== SBPase Chloroplast sedoheptulose-1,7-bisphosphatase, Solanum lycopersicum ==

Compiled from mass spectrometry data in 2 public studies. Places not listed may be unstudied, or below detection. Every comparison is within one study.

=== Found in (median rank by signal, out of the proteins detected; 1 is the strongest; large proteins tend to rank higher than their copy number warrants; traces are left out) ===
xylem sap  rank 170 of 340 (1 study)
xylem sap (Solanum lycopersicum with Fusarium oxysporum)  rank 190 of 360 (1 study)

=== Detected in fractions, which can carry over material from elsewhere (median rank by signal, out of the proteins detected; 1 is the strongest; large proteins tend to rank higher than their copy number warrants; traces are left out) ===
phloem exudate  rank 230 of 1900 (1 study)